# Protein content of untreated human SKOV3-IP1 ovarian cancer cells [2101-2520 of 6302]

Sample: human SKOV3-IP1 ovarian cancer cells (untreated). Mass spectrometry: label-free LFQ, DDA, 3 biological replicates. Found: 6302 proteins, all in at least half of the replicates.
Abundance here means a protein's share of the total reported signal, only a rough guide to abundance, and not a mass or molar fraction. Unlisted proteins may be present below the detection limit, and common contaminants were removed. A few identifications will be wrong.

FAM186B (Protein FAM186B): 51 ppm; ATG7 (Ubiquitin-like modifier-activating enzyme ATG7): 51 ppm; PRPS2 (Ribose-phosphate pyrophosphokinase 2): 51 ppm; HEBP1 (Heme-binding protein 1): 51 ppm; EIF2B3 (Translation initiation factor eIF2B subunit gamma): 51 ppm; POLR1A (DNA-directed RNA polymerase I subunit RPA1): 50 ppm; DHX30 (ATP-dependent RNA helicase DHX30): 50 ppm; WBP2 (WW domain-binding protein 2): 50 ppm; LGMN (Legumain): 50 ppm; CHMP1B (Charged multivesicular body protein 1b): 50 ppm; LAMB3 (Laminin subunit beta-3): 50 ppm; VPS13C (Intermembrane lipid transfer protein VPS13C): 50 ppm; LAMTOR1 (Ragulator complex protein LAMTOR1): 50 ppm; PHGDH (D-3-phosphoglycerate dehydrogenase): 50 ppm; THOC6 (THO complex subunit 6): 50 ppm; PRMT3 (Protein arginine N-methyltransferase 3): 50 ppm; SCRN1 (Secernin-1): 50 ppm; CORO7 (Coronin-7): 50 ppm; MYO9B (Unconventional myosin-IXb): 50 ppm; LIMS1 (LIM and senescent cell antigen-like-containing domain protein 1): 50 ppm; CA2 (Carbonic anhydrase 2): 50 ppm; PAXX (Protein PAXX): 50 ppm; CEP170 (Centrosomal protein of 170 kDa): 50 ppm; PTCD3 (Small ribosomal subunit protein mS39): 50 ppm; PPT1 (Palmitoyl-protein thioesterase 1): 50 ppm; CSK (Tyrosine-protein kinase CSK): 50 ppm; ERGIC1 (Endoplasmic reticulum-Golgi intermediate compartment protein 1): 49 ppm; EIF2D (Eukaryotic translation initiation factor 2D): 49 ppm.
TUBB4A (Tubulin beta-4A chain): 49 ppm; PTPRF (Receptor-type tyrosine-protein phosphatase F): 49 ppm; CMTR1 (Cap-specific mRNA (nucleoside-2'-O-)-methyltransferase 1): 49 ppm; NCSTN (Nicastrin): 49 ppm; PAFAH1B2 (Platelet-activating factor acetylhydrolase IB subunit alpha2): 49 ppm; NUP85 (Nuclear pore complex protein Nup85): 49 ppm; ANAPC7 (Anaphase-promoting complex subunit 7): 49 ppm; ARHGEF1 (Rho guanine nucleotide exchange factor 1): 49 ppm; NOP14 (Nucleolar protein 14): 49 ppm; SLC35F6 (Solute carrier family 35 member F6): 49 ppm; WASHC2C (WASH complex subunit 2C): 49 ppm; NMI (N-myc-interactor): 49 ppm; DHCR24 (Delta(24)-sterol reductase): 49 ppm; SEH1L (Nucleoporin SEH1): 49 ppm; TBL2 (Transducin beta-like protein 2): 49 ppm; CTTNBP2NL (CTTNBP2 N-terminal-like protein): 49 ppm; SCAMP1 (Secretory carrier-associated membrane protein 1): 49 ppm; KLC2 (Kinesin light chain 2): 49 ppm; SYNM (Synemin): 49 ppm; RACGAP1 (Rac GTPase-activating protein 1): 49 ppm; KRAS (GTPase KRas): 49 ppm; NPC1 (NPC intracellular cholesterol transporter 1): 49 ppm; NUCKS1 (Nuclear ubiquitous casein and cyclin-dependent kinase substrate 1): 48 ppm; DHX36 (ATP-dependent DNA/RNA helicase DHX36): 48 ppm; MVD (Diphosphomevalonate decarboxylase): 48 ppm; PPP1R14B (Protein phosphatase 1 regulatory subunit 14B): 48 ppm; SNAP23 (Synaptosomal-associated protein 23): 48 ppm; SEMA4B (Semaphorin-4B): 48 ppm.
WDHD1 (WD repeat and HMG-box DNA-binding protein 1): 48 ppm; TAOK1 (Serine/threonine-protein kinase TAO1): 48 ppm; PDCL3 (Phosducin-like protein 3): 48 ppm; PATJ (InaD-like protein): 48 ppm; MRE11 (Double-strand break repair protein MRE11): 48 ppm; NELFE (Negative elongation factor E): 48 ppm; BACC1 (BPTF-associated chromatin complex component 1): 48 ppm; CPSF2 (Cleavage and polyadenylation specificity factor subunit 2): 48 ppm; CARMIL1 (F-actin-uncapping protein LRRC16A): 48 ppm; NEK9 (Serine/threonine-protein kinase Nek9): 48 ppm; SPDL1 (Protein Spindly): 48 ppm; PRP4K (Serine/threonine-protein kinase PRP4 homolog): 48 ppm; ELAC2 (Zinc phosphodiesterase ELAC protein 2): 48 ppm; CASK (Peripheral plasma membrane protein CASK): 48 ppm; ZC3H11A (Zinc finger CCCH domain-containing protein 11A): 48 ppm; CD9 (CD9 antigen): 48 ppm; UBE2D3/UBE2D2 (Ubiquitin-conjugating enzyme E2 D3): 48 ppm; PSME3IP1 (PSME3-interacting protein): 48 ppm; USP47 (Ubiquitin carboxyl-terminal hydrolase 47): 47 ppm; NEK7 (Serine/threonine-protein kinase Nek7): 47 ppm; MRPL39 (Large ribosomal subunit protein mL39): 47 ppm; CUL4B (Cullin-4B): 47 ppm; GFM1 (Elongation factor G, mitochondrial): 47 ppm; SCARB2 (Lysosome membrane protein 2): 47 ppm; POLR1C (DNA-directed RNA polymerases I and III subunit RPAC1): 47 ppm; CZIB (CXXC motif containing zinc binding protein): 47 ppm; LSS (Lanosterol synthase): 47 ppm; MRPL15 (Large ribosomal subunit protein uL15m): 47 ppm.
BROX (BRO1 domain-containing protein BROX): 47 ppm; MAP1LC3B/MAP1LC3B2 (Microtubule-associated protein 1 light chain 3 beta): 47 ppm; MRPS35 (Small ribosomal subunit protein mS35): 47 ppm; FGD4 (FYVE, RhoGEF and PH domain-containing protein 4): 47 ppm; PPL (Periplakin): 47 ppm; WASHC4 (WASH complex subunit 4): 47 ppm; URI1 (Unconventional prefoldin RPB5 interactor 1): 47 ppm; GSDMD (Gasdermin-D): 47 ppm; IK (Protein Red): 47 ppm; LNPEP (Leucyl-cystinyl aminopeptidase): 47 ppm; NDC80 (Kinetochore protein NDC80 homolog): 47 ppm; MFN2 (Mitofusin-2): 47 ppm; SLC16A3 (Monocarboxylate transporter 4): 47 ppm; DIMT1 (Dimethyladenosine transferase): 47 ppm; PLEKHA7 (Pleckstrin homology domain-containing family A member 7): 47 ppm; THOC2 (THO complex subunit 2): 47 ppm; ATG16L1 (Autophagy-related protein 16-1): 47 ppm; NKRF (NF-kappa-B-repressing factor): 47 ppm; NHERF2 (Na(+)/H(+) exchange regulatory cofactor NHE-RF2): 47 ppm; IPO11 (Importin-11): 46 ppm; TBC1D5 (TBC1 domain family member 5): 46 ppm; DDX20 (Probable ATP-dependent RNA helicase DDX20): 46 ppm; CENPF (Centromere protein F): 46 ppm; SNX12 (Sorting nexin-12): 46 ppm; NDUFC2/NDUFC2-KCTD14 (NADH dehydrogenase [ubiquinone] 1 subunit C2): 46 ppm; SEC62 (Translocation protein SEC62): 46 ppm; DDX56 (Probable ATP-dependent RNA helicase DDX56): 46 ppm; KIFC1 (Kinesin-like protein KIFC1): 46 ppm.
GGCT (Gamma-glutamylcyclotransferase): 46 ppm; STAG2 (Cohesin subunit SA-2): 46 ppm; IFI35 (Interferon-induced 35 kDa protein): 46 ppm; MGA (MAX gene-associated protein): 46 ppm; SPAG5 (Sperm-associated antigen 5): 46 ppm; MIPEP (Mitochondrial intermediate peptidase): 46 ppm; TMTC3 (Protein O-mannosyl-transferase TMTC3): 46 ppm; MIX23 (Protein MIX23): 46 ppm; EIF2B5 (Translation initiation factor eIF2B subunit epsilon): 46 ppm; RETSAT (All-trans-retinol 13,14-reductase): 46 ppm; PMVK (Phosphomevalonate kinase): 46 ppm; GOLM1 (Golgi membrane protein 1): 46 ppm; NDC1 (Nucleoporin NDC1): 46 ppm; GTF3C3 (General transcription factor 3C polypeptide 3): 46 ppm; YKT6 (Synaptobrevin homolog YKT6): 46 ppm; UBE2R2 (Ubiquitin-conjugating enzyme E2 R2): 46 ppm; NDUFB10 (NADH dehydrogenase [ubiquinone] 1 beta subcomplex subunit 10): 46 ppm; SERPINB5 (Serpin B5): 46 ppm; STX7 (Syntaxin-7): 46 ppm; ARFIP1 (Arfaptin-1): 46 ppm; GPD2 (Glycerol-3-phosphate dehydrogenase, mitochondrial): 46 ppm; PMM2 (Phosphomannomutase 2): 46 ppm; BAX (Apoptosis regulator BAX): 46 ppm; KIF21A (Kinesin-like protein KIF21A): 46 ppm; MGMT (Methylated-DNA--protein-cysteine methyltransferase): 45 ppm; CISD2 (CDGSH iron-sulfur domain-containing protein 2): 45 ppm; NOL9 (Polynucleotide 5'-hydroxyl-kinase NOL9): 45 ppm; PLOD2 (Procollagen-lysine,2-oxoglutarate 5-dioxygenase 2): 45 ppm.
MICALL1 (MICAL-like protein 1): 45 ppm; NFKB1 (Nuclear factor NF-kappa-B p105 subunit): 45 ppm; PPAT (Amidophosphoribosyltransferase): 45 ppm; VPS37A (Vacuolar protein sorting-associated protein 37A): 45 ppm; NFU1 (NFU1 iron-sulfur cluster scaffold homolog, mitochondrial): 45 ppm; DENR (Density-regulated protein): 45 ppm; BPNT1 (3'(2'),5'-bisphosphate nucleotidase 1): 45 ppm; POGZ (Pogo transposable element with ZNF domain): 45 ppm; WDFY1 (WD repeat and FYVE domain-containing protein 1): 45 ppm; WDR44 (WD repeat-containing protein 44): 45 ppm; WDR46 (WD repeat-containing protein 46): 45 ppm; ZC3H4 (Zinc finger CCCH domain-containing protein 4): 45 ppm; NAPG (Gamma-soluble NSF attachment protein): 45 ppm; RPRD1A (Regulation of nuclear pre-mRNA domain-containing protein 1A): 45 ppm; VPS28 (Vacuolar protein sorting-associated protein 28 homolog): 45 ppm; SIN3A (Paired amphipathic helix protein Sin3a): 45 ppm; DTD1 (D-aminoacyl-tRNA deacylase 1): 45 ppm; NCOR2 (Nuclear receptor corepressor 2): 45 ppm; MRPL49 (Large ribosomal subunit protein mL49): 45 ppm; C19orf53 (Leydig cell tumor 10 kDa protein homolog): 45 ppm; POLD1 (DNA polymerase delta catalytic subunit): 45 ppm; TRIM33 (E3 ubiquitin-protein ligase TRIM33): 45 ppm; PPP4R3A (Serine/threonine-protein phosphatase 4 regulatory subunit 3A): 45 ppm; AARS2 (Alanine--tRNA ligase, mitochondrial): 45 ppm; DDX52 (Probable ATP-dependent RNA helicase DDX52): 45 ppm; HMG20B (SWI/SNF-related matrix-associated actin-dependent regulator of chromatin subfamily E member 1-related): 45 ppm; CD63 (CD63 antigen): 45 ppm; ATP5F1E/ATP5F1EP2 (ATP synthase F(1) complex subunit epsilon, mitochondrial): 45 ppm.
PRKRA (Interferon-inducible double-stranded RNA-dependent protein kinase activator A): 44 ppm; SNRPE (Small nuclear ribonucleoprotein E): 44 ppm; MYADM (Myeloid-associated differentiation marker): 44 ppm; SAP30BP (SAP30-binding protein): 44 ppm; VAV2 (Guanine nucleotide exchange factor VAV2): 44 ppm; DNAAF10 (Dynein axonemal assembly factor 10): 44 ppm; AACS (Acetoacetyl-CoA synthetase): 44 ppm; MRPL13 (Large ribosomal subunit protein uL13m): 44 ppm; ARFGEF2 (Brefeldin A-inhibited guanine nucleotide-exchange protein 2): 44 ppm; NFS1 (Cysteine desulfurase): 44 ppm; MON2 (Protein MON2 homolog): 44 ppm; L1RE1 (LINE-1 retrotransposable element ORF1 protein): 44 ppm; OXCT1 (Succinyl-CoA:3-ketoacid coenzyme A transferase 1, mitochondrial): 44 ppm; PARN (Poly(A)-specific ribonuclease PARN): 44 ppm; APIP (Methylthioribulose-1-phosphate dehydratase): 44 ppm; LAMTOR5 (Ragulator complex protein LAMTOR5): 44 ppm; NDUFA13 (NADH dehydrogenase [ubiquinone] 1 alpha subcomplex subunit 13): 44 ppm; CNOT3 (CCR4-NOT transcription complex subunit 3): 44 ppm; COL4A2 (Collagen alpha-2(IV) chain): 44 ppm; ALDH1A3 (Retinaldehyde dehydrogenase 3): 44 ppm; RPA3 (Replication protein A 14 kDa subunit): 44 ppm; H1-4 (Histone H1.4): 44 ppm; GMPPA (Mannose-1-phosphate guanylyltransferase regulatory subunit alpha): 44 ppm; DDI2 (Protein DDI1 homolog 2): 44 ppm; WDR18 (WD repeat-containing protein 18): 44 ppm; RAP2B (Ras-related protein Rap-2b): 44 ppm; SLC35B2 (Adenosine 3'-phospho 5'-phosphosulfate transporter 1): 44 ppm; EXOC4 (Exocyst complex component 4): 44 ppm.
PPP1R13L (RelA-associated inhibitor): 44 ppm; ALDH4A1 (Delta-1-pyrroline-5-carboxylate dehydrogenase, mitochondrial): 44 ppm; TP53RK (EKC/KEOPS complex subunit TP53RK): 44 ppm; DDX41 (Probable ATP-dependent RNA helicase DDX41): 44 ppm; PYCR2 (Pyrroline-5-carboxylate reductase 2): 43 ppm; HAGH (Hydroxyacylglutathione hydrolase, mitochondrial): 43 ppm; KIF15 (Kinesin-like protein KIF15): 43 ppm; LSM12 (Protein LSM12): 43 ppm; EDC3 (Enhancer of mRNA-decapping protein 3): 43 ppm; KIF2A (Kinesin-like protein KIF2A): 43 ppm; HSPA14 (Heat shock 70 kDa protein 14): 43 ppm; ATP5MJ (ATP synthase F(0) complex subunit j, mitochondrial): 43 ppm; NUP43 (Nucleoporin Nup43): 43 ppm; NUP88 (Nuclear pore complex protein Nup88): 43 ppm; MTX2 (Metaxin-2): 43 ppm; CSTF1 (Cleavage stimulation factor subunit 1): 43 ppm; RELCH (RAB11-binding protein RELCH): 43 ppm; PTRH2 (Peptidyl-tRNA hydrolase 2, mitochondrial): 43 ppm; MPST (3-mercaptopyruvate sulfurtransferase): 43 ppm; NPM3 (Nucleoplasmin-3): 43 ppm; NUP54 (Nucleoporin p54): 43 ppm; BLTP3A (Bridge-like lipid transfer protein family member 3A): 43 ppm; SNAP29 (Synaptosomal-associated protein 29): 43 ppm; NDRG1 (Protein NDRG1): 43 ppm; PUDP (Pseudouridine-5'-phosphatase): 43 ppm; EXOC2 (Exocyst complex component 2): 43 ppm; PQBP1 (Polyglutamine-binding protein 1): 43 ppm; OSGEP (tRNA N6-adenosine threonylcarbamoyltransferase): 43 ppm.
HTT (Huntingtin): 43 ppm; STXBP3 (Syntaxin-binding protein 3): 43 ppm; RPIA (Ribose-5-phosphate isomerase): 43 ppm; DHX29 (ATP-dependent RNA helicase DHX29): 43 ppm; FANCI (Fanconi anemia group I protein): 43 ppm; COMMD3-BMI1 (Polycomb complex protein BMI-1): 42 ppm; VAC14 (Protein VAC14 homolog): 42 ppm; PPFIA1 (Liprin-alpha-1): 42 ppm; IMPDH1 (Inosine-5'-monophosphate dehydrogenase 1): 42 ppm; NCOA5 (Nuclear receptor coactivator 5): 42 ppm; CAMK2D (Calcium/calmodulin-dependent protein kinase type II subunit delta): 42 ppm; TRIR (Telomerase RNA component interacting RNase): 42 ppm; SPR (Sepiapterin reductase): 42 ppm; AQR (RNA helicase aquarius): 42 ppm; BRD4 (Bromodomain-containing protein 4): 42 ppm; ABCF3 (ATP-binding cassette sub-family F member 3): 42 ppm; SFXN3 (Sideroflexin-3): 42 ppm; SRM (Spermidine synthase): 42 ppm; PARD3 (Partitioning defective 3 homolog): 42 ppm; NGDN (Neuroguidin): 42 ppm; DLGAP5 (Disks large-associated protein 5): 42 ppm; ALDH5A1 (Succinate-semialdehyde dehydrogenase, mitochondrial): 42 ppm; BICC1 (Protein bicaudal C homolog 1): 42 ppm; ALDH3A1 (Aldehyde dehydrogenase, dimeric NADP-preferring): 42 ppm; UBXN4 (UBX domain-containing protein 4): 42 ppm; LSM8 (U6 snRNA-associated Sm-like protein LSm8): 42 ppm; TWSG1 (Twisted gastrulation protein homolog 1): 42 ppm; EXOC8 (Exocyst complex component 8): 42 ppm.
NIPSNAP3A (Protein NipSnap homolog 3A): 42 ppm; TMEM214 (Transmembrane protein 214): 42 ppm; EPCAM (Epithelial cell adhesion molecule): 42 ppm; CETN2 (Centrin-2): 42 ppm; ISOC1 (Isochorismatase domain-containing protein 1): 42 ppm; WAPL (Wings apart-like protein homolog): 42 ppm; SEPTIN10 (Septin-10): 42 ppm; BYSL (Bystin): 42 ppm; OSTF1 (Osteoclast-stimulating factor 1): 42 ppm; CRK (Adapter molecule crk): 42 ppm; PAF1 (RNA polymerase II-associated factor 1 homolog): 42 ppm; TOMM20 (Mitochondrial import receptor subunit TOM20 homolog): 42 ppm; EMC7 (Endoplasmic reticulum membrane protein complex subunit 7): 42 ppm; ZBTB7A (Zinc finger and BTB domain-containing protein 7A): 41 ppm; DNAJC3 (DnaJ homolog subfamily C member 3): 41 ppm; CTSA (Lysosomal protective protein): 41 ppm; ATP5ME (ATP synthase F(0) complex subunit e, mitochondrial): 41 ppm; MICAL3 ([F-actin]-monooxygenase MICAL3): 41 ppm; CYC1 (Cytochrome c1, heme protein, mitochondrial): 41 ppm; UBE4B (Ubiquitin conjugation factor E4 B): 41 ppm; LYAR (Cell growth-regulating nucleolar protein): 41 ppm; CARHSP1 (Calcium-regulated heat-stable protein 1): 41 ppm; NIF3L1 (NIF3-like protein 1): 41 ppm; GLYR1 (Cytokine-like nuclear factor N-PAC): 41 ppm; HDDC2 (5'-deoxynucleotidase HDDC2): 41 ppm; PPHLN1 (Periphilin-1): 41 ppm; HMBS (Porphobilinogen deaminase): 41 ppm; CSTF2T (Cleavage stimulation factor subunit 2 tau variant): 41 ppm.
NUDT9 (ADP-ribose pyrophosphatase, mitochondrial): 41 ppm; ARPP19 (cAMP-regulated phosphoprotein 19): 41 ppm; GNL2 (Nucleolar GTP-binding protein 2): 41 ppm; COX17 (Cytochrome c oxidase copper chaperone): 41 ppm; RAD51 (DNA repair protein RAD51 homolog 1): 41 ppm; STX5 (Syntaxin-5): 41 ppm; REPS1 (RalBP1-associated Eps domain-containing protein 1): 41 ppm; GNL1 (Guanine nucleotide-binding protein-like 1): 41 ppm; AUP1 (Lipid droplet-regulating VLDL assembly factor AUP1): 41 ppm; NSA2 (Ribosome biogenesis protein NSA2 homolog): 41 ppm; RALA (Ras-related protein Ral-A): 41 ppm; MRPS23 (Small ribosomal subunit protein mS23): 41 ppm; UGT1A6/UGT1A3/UGT1A8/… (UDP-glucuronosyltransferase 1A6): 41 ppm; KIF1B (Kinesin-like protein KIF1B): 41 ppm; OGFR (Opioid growth factor receptor): 41 ppm; OSBPL9 (Oxysterol-binding protein-related protein 9): 41 ppm; FGF2 (Fibroblast growth factor 2): 41 ppm; PAPSS2 (Bifunctional 3'-phosphoadenosine 5'-phosphosulfate synthase 2): 41 ppm; EXOSC8 (Exosome complex component RRP43): 40 ppm; SPCS1 (Signal peptidase complex subunit 1): 40 ppm; RCOR1 (REST corepressor 1): 40 ppm; STAMBP (STAM-binding protein): 40 ppm; TERF2IP (Telomeric repeat-binding factor 2-interacting protein 1): 40 ppm; CTSZ (Cathepsin Z): 40 ppm; AFAP1L2 (Actin filament-associated protein 1-like 2): 40 ppm; ATG5 (Autophagy protein 5): 40 ppm; RAF1 (RAF proto-oncogene serine/threonine-protein kinase): 40 ppm; TMCO1 (Calcium load-activated calcium channel): 40 ppm.
POLR1E (DNA-directed RNA polymerase I subunit RPA49): 40 ppm; NDUFB11 (NADH dehydrogenase [ubiquinone] 1 beta subcomplex subunit 11, mitochondrial): 40 ppm; NOP53 (Ribosome biogenesis protein NOP53): 40 ppm; CCNB1 (G2/mitotic-specific cyclin-B1): 40 ppm; UQCRB (Cytochrome b-c1 complex subunit 7): 40 ppm; OSBPL8 (Oxysterol-binding protein-related protein 8): 40 ppm; MRPL14 (Large ribosomal subunit protein uL14m): 40 ppm; RRP15 (RRP15-like protein): 40 ppm; RABL6 (Rab-like protein 6): 40 ppm; LSM4 (U6 snRNA-associated Sm-like protein LSm4): 40 ppm; PDHX (Pyruvate dehydrogenase protein X component, mitochondrial): 40 ppm; MRPL47 (Large ribosomal subunit protein uL29m): 40 ppm; NELFB (Negative elongation factor B): 39 ppm; SEC24D (Protein transport protein Sec24D): 39 ppm; SEC14L2 (SEC14-like protein 2): 39 ppm; ZPR1 (Zinc finger protein ZPR1): 39 ppm; TSR1 (Pre-rRNA-processing protein TSR1 homolog): 39 ppm; SMARCE1 (SWI/SNF-related matrix-associated actin-dependent regulator of chromatin subfamily E member 1): 39 ppm; CGN (Cingulin): 39 ppm; CD276 (CD276 antigen): 39 ppm; SYNGR2 (Synaptogyrin-2): 39 ppm; FKBP15 (FK506-binding protein 15): 39 ppm; ARHGEF2 (Rho guanine nucleotide exchange factor 2): 39 ppm; IL18 (Interleukin-18): 39 ppm; PUM3 (Pumilio homolog 3): 39 ppm; RFC3 (Replication factor C subunit 3): 39 ppm; SPAST (Spastin): 39 ppm; P3H2 (Prolyl 3-hydroxylase 2): 39 ppm.
STAT5B (Signal transducer and activator of transcription 5B): 39 ppm; PPAN (Suppressor of SWI4 1 homolog): 39 ppm; PPP2R5E (Serine/threonine-protein phosphatase 2A 56 kDa regulatory subunit epsilon isoform): 39 ppm; MCAT (Malonyl-CoA-acyl carrier protein transacylase, mitochondrial): 39 ppm; DNPH1 (5-hydroxymethyl-dUMP N-hydrolase): 39 ppm; OCRL (Inositol polyphosphate 5-phosphatase OCRL): 39 ppm; IPO8 (Importin-8): 39 ppm; ARFGEF1 (Brefeldin A-inhibited guanine nucleotide-exchange protein 1): 39 ppm; IGFBP7 (Insulin-like growth factor-binding protein 7): 39 ppm; NEDD1 (Protein NEDD1): 39 ppm; CHAMP1 (Chromosome alignment-maintaining phosphoprotein 1): 39 ppm; GNPNAT1 (Glucosamine 6-phosphate N-acetyltransferase): 39 ppm; PLCB4 (1-phosphatidylinositol 4,5-bisphosphate phosphodiesterase beta-4): 39 ppm; DHRS4 (Dehydrogenase/reductase SDR family member 4): 39 ppm; SMAD2 (Mothers against decapentaplegic homolog 2): 39 ppm; MRPL44 (Large ribosomal subunit protein mL44): 39 ppm; NDUFA2 (NADH dehydrogenase [ubiquinone] 1 alpha subcomplex subunit 2): 39 ppm; TRMT6 (tRNA (adenine(58)-N(1))-methyltransferase non-catalytic subunit TRM6): 39 ppm; IRGQ (Immunity-related GTPase family Q protein): 39 ppm; PGRMC2 (Membrane-associated progesterone receptor component 2): 39 ppm; FAM114A1 (Protein NOXP20): 38 ppm; LARP4B (La-related protein 4B): 38 ppm; RAPH1 (Ras-associated and pleckstrin homology domains-containing protein 1): 38 ppm; GLDC (Glycine dehydrogenase (decarboxylating), mitochondrial): 38 ppm; HPF1 (Histone PARylation factor 1): 38 ppm; ATP6V0D1 (V-type proton ATPase subunit d 1): 38 ppm; ABRAXAS2 (BRISC complex subunit Abraxas 2): 38 ppm; EP400 (E1A-binding protein p400): 38 ppm.
MORC2 (ATPase MORC2): 38 ppm; LLGL2 (LLGL scribble cell polarity complex component 2): 38 ppm; GTF3C1 (General transcription factor 3C polypeptide 1): 38 ppm; RMDN1 (Regulator of microtubule dynamics protein 1): 38 ppm; NDUFV2 (NADH dehydrogenase [ubiquinone] flavoprotein 2, mitochondrial): 38 ppm; AAK1 (AP2-associated protein kinase 1): 38 ppm; CDC123 (Translation initiation factor eIF2 assembly protein): 38 ppm; INCENP (Inner centromere protein): 38 ppm; AKT2 (RAC-beta serine/threonine-protein kinase): 38 ppm; SLC7A11 (Cystine/glutamate transporter): 38 ppm; TACO1 (Translational activator of cytochrome c oxidase 1): 38 ppm; RAB34 (Ras-related protein Rab-34): 38 ppm; VCPIP1 (Deubiquitinating protein VCPIP1): 38 ppm; FAM98A (Protein FAM98A): 38 ppm; CCDC25 (Coiled-coil domain-containing protein 25): 38 ppm; AASDHPPT (L-aminoadipate-semialdehyde dehydrogenase-phosphopantetheinyl transferase): 38 ppm; RRP9 (U3 small nucleolar RNA-interacting protein 2): 38 ppm; POLR1G (DNA-directed RNA polymerase I subunit RPA34): 38 ppm; MYCBP (c-Myc-binding protein): 38 ppm; HMG20A (High mobility group protein 20A): 38 ppm; NDUFA6 (NADH dehydrogenase [ubiquinone] 1 alpha subcomplex subunit 6): 38 ppm; RMDN3 (Regulator of microtubule dynamics protein 3): 38 ppm; EXOSC2 (Exosome complex component RRP4): 38 ppm; SMNDC1 (Survival of motor neuron-related-splicing factor 30): 38 ppm; MBOAT7 (Membrane-bound acylglycerophosphatidylinositol O-acyltransferase MBOAT7): 38 ppm; TUT4 (Terminal uridylyltransferase 4): 38 ppm; PFDN4 (Prefoldin subunit 4): 38 ppm; GPAM (Glycerol-3-phosphate acyltransferase 1, mitochondrial): 38 ppm.
MRPL40 (Large ribosomal subunit protein mL40): 37 ppm; RBBP9 (Serine hydrolase RBBP9): 37 ppm; IVNS1ABP (Influenza virus NS1A-binding protein): 37 ppm; ACOT13 (Acyl-coenzyme A thioesterase 13): 37 ppm; NECAP2 (Adaptin ear-binding coat-associated protein 2): 37 ppm; FKBP5 (Peptidyl-prolyl cis-trans isomerase FKBP5): 37 ppm; SPC24 (Kinetochore protein Spc24): 37 ppm; CTBP1 (C-terminal-binding protein 1): 37 ppm; MEMO1 (Protein MEMO1): 37 ppm; SYNJ2 (Synaptojanin-2): 37 ppm; NOL7 (U3 small nucleolar RNA-associated protein NOL7): 37 ppm; CNOT9 (CCR4-NOT transcription complex subunit 9): 37 ppm; TTF2 (Transcription termination factor 2): 37 ppm; ARSA (Arylsulfatase A): 37 ppm; ACTR1B (Beta-centractin): 37 ppm; EMG1 (Ribosomal RNA small subunit methyltransferase NEP1): 37 ppm; YY1 (Transcriptional repressor protein YY1): 37 ppm; KIF3B (Kinesin-like protein KIF3B): 37 ppm; ERAP1 (Endoplasmic reticulum aminopeptidase 1): 37 ppm; ARPC5L (Actin-related protein 2/3 complex subunit 5-like protein): 37 ppm; ATP2C1 (Calcium-transporting ATPase type 2C member 1): 37 ppm; PDE12 (2',5'-phosphodiesterase 12): 37 ppm; NUDCD2 (NudC domain-containing protein 2): 37 ppm; SLAIN2 (SLAIN motif-containing protein 2): 37 ppm; MICAL1 ([F-actin]-monooxygenase MICAL1): 37 ppm; PLK1 (Serine/threonine-protein kinase PLK1): 37 ppm; LSM14A (Protein LSM14 homolog A): 37 ppm; PPM1B (Protein phosphatase 1B): 37 ppm.